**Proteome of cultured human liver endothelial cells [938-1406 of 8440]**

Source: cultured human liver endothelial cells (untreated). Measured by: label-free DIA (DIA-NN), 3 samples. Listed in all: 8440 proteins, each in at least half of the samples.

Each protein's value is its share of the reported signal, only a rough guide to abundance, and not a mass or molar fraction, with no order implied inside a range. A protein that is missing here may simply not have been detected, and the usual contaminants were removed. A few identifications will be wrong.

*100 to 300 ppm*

| gene name | protein |
| --- | --- |
| AARS1 | Alanine--tRNA ligase, cytoplasmic |
| ABCB7 | Iron-sulfur clusters transporter ABCB7, mitochondrial |
| ACAA2 | 3-ketoacyl-CoA thiolase, mitochondrial |
| ACADM | Medium-chain specific acyl-CoA dehydrogenase, mitochondrial |
| ACE | Angiotensin-converting enzyme |
| ACO1 | Cytoplasmic aconitate hydratase |
| ACO2 | Aconitate hydratase, mitochondrial |
| ACOT9 | Acyl-coenzyme A thioesterase 9, mitochondrial |
| ACTA1 | Actin, alpha skeletal muscle |
| ADD3 | Gamma-adducin |
| AHSA1 | Activator of 90 kDa heat shock protein ATPase homolog 1 |
| AKR7A2 | Aflatoxin B1 aldehyde reductase member 2 |
| ALDH3A2 | Aldehyde dehydrogenase family 3 member A2 |
| ALDH9A1 | 4-trimethylaminobutyraldehyde dehydrogenase |
| ANGPT2 | Angiopoietin-2 |
| ANXA11 | Annexin A11 |
| ANXA7 | Annexin A7 |
| AP1B1 | AP-1 complex subunit beta-1 |
| AP2A2 | AP-2 complex subunit alpha-2 |
| AP3S1 | AP-3 complex subunit sigma-1 |
| API5 | Apoptosis inhibitor 5 |
| APOE | Apolipoprotein E |
| APP | Amyloid-beta precursor protein |
| ARF6 | ADP-ribosylation factor 6 |
| ARHGAP1 | Rho GTPase-activating protein 1 |
| ARSA | Arylsulfatase A |
| ASAH1 | Acid ceramidase |
| ASNS | Asparagine synthetase [glutamine-hydrolyzing] |
| ASPH | Aspartyl/asparaginyl beta-hydroxylase |
| ATL3 | Atlastin-3 |
| ATOX1 | Copper transport protein ATOX1 |
| ATP5MJ | ATP synthase F(0) complex subunit j, mitochondrial |
| ATP6V1B1/ATP6V1B2 | V-type proton ATPase subunit B, kidney isoform |
| ATP6V1B2 | V-type proton ATPase subunit B, brain isoform |
| B2M | Beta-2-microglobulin |
| BCAT1 | Branched-chain-amino-acid aminotransferase, cytosolic |
| BCLAF1 | Bcl-2-associated transcription factor 1 |
| BLVRA | Biliverdin reductase A |
| BMPR2 | Bone morphogenetic protein receptor type-2 |
| BOLA2 | BolA-like protein 2 |
| BUB3 | Mitotic checkpoint protein BUB3 |
| BZW2 | eIF5-mimic protein 1 |
| CAD | Multifunctional protein CAD |
| CAPRIN1 | Caprin-1 |
| CARM1 | Histone-arginine methyltransferase CARM1 |
| CARS1 | Cysteine--tRNA ligase, cytoplasmic |
| CBX3 | Chromobox protein homolog 3 |
| CCAR2 | Cell cycle and apoptosis regulator protein 2 |
| CD109 | CD109 antigen |
| CD81 | CD81 antigen |
| CEACAM1 | Cell adhesion molecule CEACAM1 |
| CHCHD2 | Coiled-coil-helix-coiled-coil-helix domain-containing protein 2 |
| CHMP2A | Charged multivesicular body protein 2a |
| CIRBP | Cold-inducible RNA-binding protein |
| CLEC14A | C-type lectin domain family 14 member A |
| CMBL | Carboxymethylenebutenolidase homolog |
| COL3A1 | Collagen alpha-1(III) chain |
| COL5A1 | Collagen alpha-1(V) chain |
| COL6A1 | Collagen alpha-1(VI) chain |
| COL6A2 | Collagen alpha-2(VI) chain |
| COL8A1 | Collagen alpha-1(VIII) chain |
| COPE | Coatomer subunit epsilon |
| COPG1 | Coatomer subunit gamma-1 |
| COX6B1 | Cytochrome c oxidase subunit 6B1 |
| COX7A2 | Cytochrome c oxidase subunit 7A2, mitochondrial |
| CPOX | Oxygen-dependent coproporphyrinogen-III oxidase, mitochondrial |
| CPPED1 | Serine/threonine-protein phosphatase CPPED1 |
| CPSF6 | Cleavage and polyadenylation specificity factor subunit 6 |
| CPT1A | Carnitine O-palmitoyltransferase 1, liver isoform |
| CRYZ | Quinone oxidoreductase |
| CSK | Tyrosine-protein kinase CSK |
| CSNK2B | Casein kinase II subunit beta |
| CTHRC1 | Collagen triple helix repeat-containing protein 1 |
| CTSA | Lysosomal protective protein |
| CUSTOS | Protein CUSTOS |
| CYB5B | Cytochrome b5 type B |
| CYC1 | Cytochrome c1, heme protein, mitochondrial |
| DBNL | Drebrin-like protein |
| DCTN1 | Dynactin subunit 1 |
| DCTN3 | Dynactin subunit 3 |
| DDB1 | DNA damage-binding protein 1 |
| DDX21 | Nucleolar RNA helicase 2 |
| DDX23 | Probable ATP-dependent RNA helicase DDX23 |
| DENR | Density-regulated protein |
| DERL1 | Derlin-1 |
| DHX15 | ATP-dependent RNA helicase DHX15 |
| DNAJB11 | DnaJ homolog subfamily B member 11 |
| DNAJC10 | DnaJ homolog subfamily C member 10 |
| DPP3 | Dipeptidyl peptidase 3 |
| DPP7 | Dipeptidyl peptidase 2 |
| DYNC1I2 | Cytoplasmic dynein 1 intermediate chain 2 |
| DYNC1LI2 | Cytoplasmic dynein 1 light intermediate chain 2 |
| DYNLRB1 | Dynein light chain roadblock-type 1 |
| ECHS1 | Enoyl-CoA hydratase, mitochondrial |
| ECPAS | Proteasome adapter and scaffold protein ECM29 |
| EDC3 | Enhancer of mRNA-decapping protein 3 |
| EEF1E1 | Eukaryotic translation elongation factor 1 epsilon-1 |
| EFTUD2 | 116 kDa U5 small nuclear ribonucleoprotein component |
| EHD1 | EH domain-containing protein 1 |
| EIF3B | Eukaryotic translation initiation factor 3 subunit B |
| EIF3D | Eukaryotic translation initiation factor 3 subunit D |
| EIF3G | Eukaryotic translation initiation factor 3 subunit G |
| EIF3L | Eukaryotic translation initiation factor 3 subunit L |
| EIF4A2 | Eukaryotic initiation factor 4A-II |
| EIF4A3 | Eukaryotic initiation factor 4A-III |
| EIF4G2 | Eukaryotic translation initiation factor 4 gamma 2 |
| ELOC | Elongin-C |
| ENAH | Protein enabled homolog |
| EPB41L2 | Band 4.1-like protein 2 |
| EPHX1 | Epoxide hydrolase 1 |
| ERGIC1 | Endoplasmic reticulum-Golgi intermediate compartment protein 1 |
| ERO1A | ERO1-like protein alpha |
| EXOC4 | Exocyst complex component 4 |
| FARSA | Phenylalanine--tRNA ligase alpha subunit |
| FARSB | Phenylalanine--tRNA ligase beta subunit |
| FBN1 | Fibrillin-1 |
| FH | Fumarate hydratase, mitochondrial |
| FIS1 | Mitochondrial fission 1 protein |
| FKBP4 | Peptidyl-prolyl cis-trans isomerase FKBP4 |
| FLOT2 | Flotillin-2 |
| FXR1 | RNA-binding protein FXR1 |
| GART | Trifunctional purine biosynthetic protein adenosine-3 |
| GBA1 | Lysosomal acid glucosylceramidase |
| GLS | Glutaminase kidney isoform, mitochondrial |
| GMFG | Glia maturation factor gamma |
| GMPS | GMP synthase [glutamine-hydrolyzing] |
| GNA11 | Guanine nucleotide-binding protein subunit alpha-11 |
| GNAQ | Guanine nucleotide-binding protein G(q) subunit alpha |
| GNAS | Guanine nucleotide-binding protein G(s) subunit alpha isoforms short |
| GOT1 | Aspartate aminotransferase, cytoplasmic |
| GPX4 | Phospholipid hydroperoxide glutathione peroxidase GPX4 |
| GPX8 | Probable glutathione peroxidase 8 |
| GRHPR | Glyoxylate reductase/hydroxypyruvate reductase |
| GRPEL1 | GrpE protein homolog 1, mitochondrial |
| GSS | Glutathione synthetase |
| GSTK1 | Glutathione S-transferase kappa 1 |
| GYS1 | Glycogen [starch] synthase, muscle |
| HACD3 | Very-long-chain (3R)-3-hydroxyacyl-CoA dehydratase 3 |
| HAGH | Hydroxyacylglutathione hydrolase, mitochondrial |
| HARS1 | Histidine--tRNA ligase, cytoplasmic |
| HCLS1 | Hematopoietic lineage cell-specific protein |
| HEBP1 | Heme-binding protein 1 |
| HEBP2 | Heme-binding protein 2 |
| HLA-C | HLA class I histocompatibility antigen, C alpha chain |
| HMGB2 | High mobility group protein B2 |
| HNRNPH3 | Heterogeneous nuclear ribonucleoprotein H3 |
| HNRNPUL1 | Heterogeneous nuclear ribonucleoprotein U-like protein 1 |
| HPCAL1 | Hippocalcin-like protein 1 |
| HPRT1 | Hypoxanthine-guanine phosphoribosyltransferase |
| HSD17B4 | Peroxisomal multifunctional enzyme type 2 |
| HSPH1 | Heat shock protein 105 kDa |
| ICAM1 | Intercellular adhesion molecule 1 |
| IFI16 | Gamma-interferon-inducible protein 16 |
| IFITM1/IFITM3/IFITM2 | Interferon-induced transmembrane protein 1 |
| IGF2BP2 | Insulin-like growth factor 2 mRNA-binding protein 2 |
| IGF2BP3 | Insulin-like growth factor 2 mRNA-binding protein 3 |
| IMMT | MICOS complex subunit MIC60 |
| IPO7 | Importin-7 |
| IPO9 | Importin-9 |
| IRGQ | Immunity-related GTPase family Q protein |
| ISYNA1 | Inositol-3-phosphate synthase 1 |
| ITGA3 | Integrin alpha-3 |
| ITGB4 | Integrin beta-4 |
| JUP | Junction plakoglobin |
| KARS1 | Lysine--tRNA ligase |
| KIF2A | Kinesin-like protein KIF2A |
| KIF5B | Kinesin-1 heavy chain |
| KIF5C/KIF5B | Kinesin heavy chain isoform 5C |
| KTN1 | Kinectin |
| LAMA4 | Laminin subunit alpha-4 |
| LAMTOR5 | Ragulator complex protein LAMTOR5 |
| LBR | Delta(14)-sterol reductase LBR |
| LOXL2 | Lysyl oxidase homolog 2 |
| LSM7 | U6 snRNA-associated Sm-like protein LSm7 |
| MAGED2 | Melanoma-associated antigen D2 |
| MAGOH/MAGOHB | Protein mago nashi homolog |
| MAN2B1 | Lysosomal alpha-mannosidase |
| MAP1B | Microtubule-associated protein 1B |
| MAP1S | Microtubule-associated protein 1S |
| MAP2K1 | Dual specificity mitogen-activated protein kinase kinase 1 |
| MAPRE1 | Microtubule-associated protein RP/EB family member 1 |
| MAT2B | Methionine adenosyltransferase 2 subunit beta |
| MCM7 | DNA replication licensing factor MCM7 |
| MCTS1 | Malignant T-cell-amplified sequence 1 |
| MGST3 | Glutathione S-transferase 3, mitochondrial |
| MICAL2 | [F-actin]-monooxygenase MICAL2 |
| MPDU1 | Mannose-P-dolichol utilization defect 1 protein |
| MT2A/MT1E/MT1X | Metallothionein-2 |
| MTCH2 | Mitochondrial carrier homolog 2 |
| MTDH | Protein LYRIC |
| MYADM | Myeloid-associated differentiation marker |
| MYDGF | Myeloid-derived growth factor |
| NAPA | Alpha-soluble NSF attachment protein |
| NDRG1 | Protein NDRG1 |
| NDRG4 | Protein NDRG4 |
| NDUFA10 | NADH dehydrogenase [ubiquinone] 1 alpha subcomplex subunit 10, mitochondrial |
| NDUFA4 | Cytochrome c oxidase subunit NDUFA4 |
| NDUFA8 | NADH dehydrogenase [ubiquinone] 1 alpha subcomplex subunit 8 |
| NDUFA9 | NADH dehydrogenase [ubiquinone] 1 alpha subcomplex subunit 9, mitochondrial |
| NDUFB10 | NADH dehydrogenase [ubiquinone] 1 beta subcomplex subunit 10 |
| NDUFB8 | NADH dehydrogenase [ubiquinone] 1 beta subcomplex subunit 8, mitochondrial |
| NDUFS1 | NADH-ubiquinone oxidoreductase 75 kDa subunit, mitochondrial |
| NDUFS3 | NADH dehydrogenase [ubiquinone] iron-sulfur protein 3, mitochondrial |
| NDUFV2 | NADH dehydrogenase [ubiquinone] flavoprotein 2, mitochondrial |
| NHP2 | H/ACA ribonucleoprotein complex subunit 2 |
| NIPSNAP1 | Protein NipSnap homolog 1 |
| NIPSNAP2 | Protein NipSnap homolog 2 |
| NMT1 | Glycylpeptide N-tetradecanoyltransferase 1 |
| NNT | NAD(P) transhydrogenase, mitochondrial |
| NOP58 | Nucleolar protein 58 |
| NRP1 | Neuropilin-1 |
| NSDHL | Sterol-4-alpha-carboxylate 3-dehydrogenase, decarboxylating |
| NSFL1C | NSFL1 cofactor p47 |
| NUCB1 | Nucleobindin-1 |
| NUDC | Nuclear migration protein nudC |
| NUDT5 | ADP-sugar pyrophosphatase |
| OAT | Ornithine aminotransferase, mitochondrial |
| OSTF1 | Osteoclast-stimulating factor 1 |
| OXSR1 | Serine/threonine-protein kinase OSR1 |
| PABPC4 | Polyadenylate-binding protein 4 |
| PACSIN2 | Protein kinase C and casein kinase substrate in neurons protein 2 |
| PALM2AKAP2 | PALM2-AKAP2 fusion protein |
| PARP1 | Poly [ADP-ribose] polymerase 1 |
| PCYOX1 | Prenylcysteine oxidase 1 |
| PDCD5 | Programmed cell death protein 5 |
| PDHA1 | Pyruvate dehydrogenase E1 component subunit alpha, somatic form, mitochondrial |
| PDHB | Pyruvate dehydrogenase E1 component subunit beta, mitochondrial |
| PDK3 | [Pyruvate dehydrogenase (acetyl-transferring)] kinase isozyme 3, mitochondrial |
| PDLIM4 | PDZ and LIM domain protein 4 |
| PDXK | Pyridoxal kinase |
| PFDN1 | Prefoldin subunit 1 |
| PFDN2 | Prefoldin subunit 2 |
| PGM3 | Phosphoacetylglucosamine mutase |
| PHPT1 | 14 kDa phosphohistidine phosphatase |
| PLP2 | Proteolipid protein 2 |
| PLPBP | Pyridoxal phosphate homeostasis protein |
| PML | Protein PML |
| PMM2 | Phosphomannomutase 2 |
| PNPO | Pyridoxine-5'-phosphate oxidase |
| POLR2B | DNA-directed RNA polymerase II subunit RPB2 |
| PPIC | Peptidyl-prolyl cis-trans isomerase C |
| PPM1F | Protein phosphatase 1F |
| PPP1R18 | Phostensin |
| PPP2R2A | Serine/threonine-protein phosphatase 2A 55 kDa regulatory subunit B alpha isoform |
| PREP | Prolyl endopeptidase |
| PRKAR2A | cAMP-dependent protein kinase type II-alpha regulatory subunit |
| PRMT5 | Protein arginine N-methyltransferase 5 |
| PRPF8 | Pre-mRNA-processing-splicing factor 8 |
| PSAT1 | Phosphoserine aminotransferase |
| PSMA2 | Proteasome subunit alpha type-2 |
| PSMA4 | Proteasome subunit alpha type-4 |
| PSMB5 | Proteasome subunit beta type-5 |
| PSMC5 | 26S proteasome regulatory subunit 8 |
| PSMD11 | 26S proteasome non-ATPase regulatory subunit 11 |
| PSMD12 | 26S proteasome non-ATPase regulatory subunit 12 |
| PSMD14 | 26S proteasome non-ATPase regulatory subunit 14 |
| PSMD3 | 26S proteasome non-ATPase regulatory subunit 3 |
| PSMD4 | 26S proteasome non-ATPase regulatory subunit 4 |
| PSMD5 | 26S proteasome non-ATPase regulatory subunit 5 |
| PSME2 | Proteasome activator complex subunit 2 |
| PSPC1 | Paraspeckle component 1 |
| PTBP2 | Polypyrimidine tract-binding protein 2 |
| PTGR1 | Prostaglandin reductase 1 |
| PTPA | Serine/threonine-protein phosphatase 2A activator |
| QKI | KH domain-containing RNA-binding protein QKI |
| RAB13 | Ras-related protein Rab-13 |
| RAB6A | Ras-related protein Rab-6A |
| RAI14 | Ankycorbin |
| RASIP1 | Ras-interacting protein 1 |
| RBM39 | RNA-binding protein 39 |
| RBM4B/RBM4 | RNA-binding protein 4B |
| RER1 | Protein RER1 |
| RHOG | Rho-related GTP-binding protein RhoG |
| RO60 | RNA-binding protein RO60 |
| RPE | Ribulose-phosphate 3-epimerase |
| RPL37A | Large ribosomal subunit protein eL43 |
| RTF1 | RNA polymerase-associated protein RTF1 homolog |
| SAMM50 | Sorting and assembly machinery component 50 homolog |
| SBDS | Ribosome maturation protein SBDS |
| SCCPDH | Saccharopine dehydrogenase-like oxidoreductase |
| SDHB | Succinate dehydrogenase [ubiquinone] iron-sulfur subunit, mitochondrial |
| SEC24C | Protein transport protein Sec24C |
| SEC24D | Protein transport protein Sec24D |
| SEC61A1 | Protein transport protein Sec61 subunit alpha isoform 1 |
| SELENOF | Selenoprotein F |
| SF1 | Splicing factor 1 |
| SF3A3 | Splicing factor 3A subunit 3 |
| SF3B2 | Splicing factor 3B subunit 2 |
| SF3B3 | Splicing factor 3B subunit 3 |
| SLC16A3 | Monocarboxylate transporter 4 |
| SLC25A1 | Tricarboxylate transport protein, mitochondrial |
| SLC3A2 | Amino acid transporter heavy chain SLC3A2 |
| SMC3 | Structural maintenance of chromosomes protein 3 |
| SMS | Spermine synthase |
| SNAP23 | Synaptosomal-associated protein 23 |
| SNCA | Alpha-synuclein |
| SNCG | Gamma-synuclein |
| SNRNP200 | U5 small nuclear ribonucleoprotein 200 kDa helicase |
| SNRPA | U1 small nuclear ribonucleoprotein A |
| SNRPC | U1 small nuclear ribonucleoprotein C |
| SNRPD1 | Small nuclear ribonucleoprotein Sm D1 |
| SORBS2 | Sorbin and SH3 domain-containing protein 2 |
| SPCS3 | Signal peptidase complex subunit 3 |
| SQOR | Sulfide:quinone oxidoreductase, mitochondrial |
| SRPX | Sushi repeat-containing protein SRPX |
| SRRM2 | Serine/arginine repetitive matrix protein 2 |
| SRRT | Serrate RNA effector molecule homolog |
| SRSF11 | Serine/arginine-rich splicing factor 11 |
| SRSF6 | Serine/arginine-rich splicing factor 6 |
| SRSF9 | Serine/arginine-rich splicing factor 9 |
| SSBP1 | Single-stranded DNA-binding protein, mitochondrial |
| STAB1 | Stabilin-1 |
| STT3B | Dolichyl-diphosphooligosaccharide--protein glycosyltransferase subunit STT3B |
| STX7 | Syntaxin-7 |
| SULF2 | Extracellular sulfatase Sulf-2 |
| SUMO1 | Small ubiquitin-related modifier 1 |
| SWAP70 | Switch-associated protein 70 |
| SYNM | Synemin |
| TAPBP | Tapasin |
| TARDBP | TAR DNA-binding protein 43 |
| TARS1 | Threonine--tRNA ligase 1, cytoplasmic |
| TARS3/TARS1 | Threonine--tRNA ligase 2, cytoplasmic |
| TAX1BP3 | Tax1-binding protein 3 |
| TES | Testin |
| TFG | Protein TFG |
| TFRC | Transferrin receptor protein 1 |
| THY1 | Thy-1 membrane glycoprotein |
| TINAGL1 | Tubulointerstitial nephritis antigen-like |
| TJP2 | Tight junction protein 2 |
| TM9SF3 | Transmembrane 9 superfamily member 3 |
| TMA7 | Translation machinery-associated protein 7 |
| TMEM165 | Putative divalent cation/proton antiporter TMEM165 |
| TMEM30A | Cell cycle control protein 50A |
| TMEM33 | Transmembrane protein 33 |
| TMX3 | Protein disulfide-isomerase TMX3 |
| TOMM22 | Mitochondrial import receptor subunit TOM22 homolog |
| TOP1 | DNA topoisomerase 1 |
| TRA2B | Transformer-2 protein homolog beta |
| TSPO | Translocator protein |
| UBA2 | SUMO-activating enzyme subunit 2 |
| UBA6 | Ubiquitin-like modifier-activating enzyme 6 |
| UBAP2L | Ubiquitin-associated protein 2-like |
| UBE2E1/UBE2E3/UBE2E2 | Ubiquitin-conjugating enzyme E2 E1 |
| UBE2V2 | Ubiquitin-conjugating enzyme E2 variant 2 |
| UFC1 | Ubiquitin-fold modifier-conjugating enzyme 1 |
| UGDH | UDP-glucose 6-dehydrogenase |
| UPF1 | Regulator of nonsense transcripts 1 |
| UQCRC2 | Cytochrome b-c1 complex subunit 2, mitochondrial |
| USP14 | Ubiquitin carboxyl-terminal hydrolase 14 |
| VAMP3 | Vesicle-associated membrane protein 3 |
| VBP1 | Prefoldin subunit 3 |
| VKORC1 | Vitamin K epoxide reductase complex subunit 1 |
| VPS29 | Vacuolar protein sorting-associated protein 29 |
| WDR77 | Methylosome protein WDR77 |
| XPNPEP1 | Xaa-Pro aminopeptidase 1 |
| XPO1 | Exportin-1 |
| XRN1 | 5'-3' exoribonuclease 1 |
| YKT6 | Synaptobrevin homolog YKT6 |
| YWHAH | 14-3-3 protein eta |
| ZZEF1 | Zinc finger ZZ-type and EF-hand domain-containing protein 1 |

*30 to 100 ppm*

| gene | description |
| --- | --- |
| ABCE1 | ATP-binding cassette sub-family E member 1 |
| ABCF1 | ATP-binding cassette sub-family F member 1 |
| ALDH1A3 | Retinaldehyde dehydrogenase 3 |
| AP1M1 | AP-1 complex subunit mu-1 |
| ARHGAP18 | Rho GTPase-activating protein 18 |
| ARHGEF1 | Rho guanine nucleotide exchange factor 1 |
| ATP2B4 | Plasma membrane calcium-transporting ATPase 4 |
| ATP5F1EP2 | ATP synthase subunit epsilon-like protein, mitochondrial |
| ATP5MK | ATP synthase F(0) complex subunit k, mitochondrial |
| BTF3L4 | Transcription factor BTF3 homolog 4 |
| C1QTNF5 | Complement C1q tumor necrosis factor-related protein 5 |
| CAMK2D | Calcium/calmodulin-dependent protein kinase type II subunit delta |
| CARHSP1 | Calcium-regulated heat-stable protein 1 |
| CBS | Cystathionine beta-synthase |
| CELF1 | CUGBP Elav-like family member 1 |
| COMT | Catechol O-methyltransferase |
| CSDE1 | Cold shock domain-containing protein E1 |
| CSNK2A1 | Casein kinase II subunit alpha |
| CTPS1 | CTP synthase 1 |
| CYFIP1 | Cytoplasmic FMR1-interacting protein 1 |
| DDX42 | ATP-dependent RNA helicase DDX42 |
| DNM2 | Dynamin-2 |
| DNPEP | Aspartyl aminopeptidase |
| DTYMK | Thymidylate kinase |
| DYNC1LI1 | Cytoplasmic dynein 1 light intermediate chain 1 |
| ECE1 | Endothelin-converting enzyme 1 |
| ECH1 | Delta(3,5)-Delta(2,4)-dienoyl-CoA isomerase, mitochondrial |
| EI24 | Etoposide-induced protein 2.4 homolog |
| EIF5 | Eukaryotic translation initiation factor 5 |
| EMD | Emerin |
| ERAP1 | Endoplasmic reticulum aminopeptidase 1 |
| FAM114A1 | Protein NOXP20 |
| FAM162A | Protein FAM162A |
| FERMT2 | Fermitin family homolog 2 |
| FHL1 | Four and a half LIM domains protein 1 |
| FLII | Protein flightless-1 homolog |
| FUBP3 | Far upstream element-binding protein 3 |
| GCN1 | Stalled ribosome sensor GCN1 |
| GMFB | Glia maturation factor beta |
| GORASP2 | Golgi reassembly-stacking protein 2 |
| HMGB3 | High mobility group protein B3 |
| HUWE1 | E3 ubiquitin-protein ligase HUWE1 |
| IDE | Insulin-degrading enzyme |
| IDH3A | Isocitrate dehydrogenase [NAD] subunit alpha, mitochondrial |
| IGF2R | Cation-independent mannose-6-phosphate receptor |
| JPT2 | Jupiter microtubule associated homolog 2 |
| KLC1 | Kinesin light chain 1 |
| KPNA5/KPNA6/KPNA1 | Importin subunit alpha-6 |
| LAMTOR1 | Ragulator complex protein LAMTOR1 |
| LARP1 | La-related protein 1 |
| LETM1 | Mitochondrial proton/calcium exchanger protein |
| LOX | Protein-lysine 6-oxidase |
| LRRC47 | Leucine-rich repeat-containing protein 47 |
| LSM6 | U6 snRNA-associated Sm-like protein LSm6 |
| MACF1 | Microtubule-actin cross-linking factor 1, isoforms 1/2/3/4/5 |
| MAOA | Amine oxidase [flavin-containing] A |
| ME2 | NAD-dependent malic enzyme, mitochondrial |
| MGST1 | Microsomal glutathione S-transferase 1 |
| MRPL12 | Large ribosomal subunit protein bL12m |
| MYCT1 | Myc target protein 1 |
| NACC1 | Nucleus accumbens-associated protein 1 |
| NAE1 | NEDD8-activating enzyme E1 regulatory subunit |
| NCKAP1 | Nck-associated protein 1 |
| NDUFB11 | NADH dehydrogenase [ubiquinone] 1 beta subcomplex subunit 11, mitochondrial |
| NOS3 | Nitric oxide synthase 3 |
| NPLOC4 | Nuclear protein localization protein 4 homolog |
| PAK3/PAK1/PAK2 | Serine/threonine-protein kinase PAK 3 |
| PFN2 | Profilin-2 |
| PGM2L1 | Glucose 1,6-bisphosphate synthase |
| PHGDH | D-3-phosphoglycerate dehydrogenase |
| PITPNA | Phosphatidylinositol transfer protein alpha isoform |
| PITRM1 | Presequence protease, mitochondrial |
| PPM1G | Protein phosphatase 1G |
| PPP1R7 | Protein phosphatase 1 regulatory subunit 7 |
| PSME3 | Proteasome activator complex subunit 3 |
| RAB14 | Ras-related protein Rab-14 |
| RAB1A | Ras-related protein Rab-1A |
| RAB1C/RAB1B | Putative Ras-related protein Rab-1C |
| RAB2A/RAB2B | Ras-related protein Rab-2A |
| RAB5A | Ras-related protein Rab-5A |
| RAB5B | Ras-related protein Rab-5B |
| RALB | Ras-related protein Ral-B |
| RAP1GDS1 | Rap1 GTPase-GDP dissociation stimulator 1 |
| RMDN3 | Regulator of microtubule dynamics protein 3 |
| SGTA | Small glutamine-rich tetratricopeptide repeat-containing protein alpha |
| SH3GLB1 | Endophilin-B1 |
| SH3PXD2B | SH3 and PX domain-containing protein 2B |
| SMAP | Small acidic protein |
| STAT3 | Signal transducer and activator of transcription 3 |
| TFPI | Tissue factor pathway inhibitor |
| THRAP3 | Thyroid hormone receptor-associated protein 3 |
| TIMP1 | Metalloproteinase inhibitor 1 |
| TJP1 | Tight junction protein 1 |
| TM9SF4 | Transmembrane 9 superfamily member 4 |
| TMED5 | Transmembrane emp24 domain-containing protein 5 |
| TMEM109 | Voltage-gated monoatomic cation channel TMEM109 |
| TMX1 | Thioredoxin-related transmembrane protein 1 |
| TOMM40 | Mitochondrial import receptor subunit TOM40 homolog |
| TRIM25 | E3 ubiquitin/ISG15 ligase TRIM25 |
| TRMT61A | tRNA (adenine(58)-N(1))-methyltransferase catalytic subunit TRMT61A |
| TST | Thiosulfate sulfurtransferase |
| UBE2Z | Ubiquitin-conjugating enzyme E2 Z |
| UQCRC1 | Cytochrome b-c1 complex subunit 1, mitochondrial |
| VAMP2/VAMP3 | Vesicle-associated membrane protein 2 |
| VKORC1L1 | Vitamin K epoxide reductase complex subunit 1-like protein 1 |
| WFS1 | Wolframin |
| WWTR1 | WW domain-containing transcription regulator protein 1 |
| ZNF207 | BUB3-interacting and GLEBS motif-containing protein ZNF207 |
| ZW10 | Centromere/kinetochore protein zw10 homolog |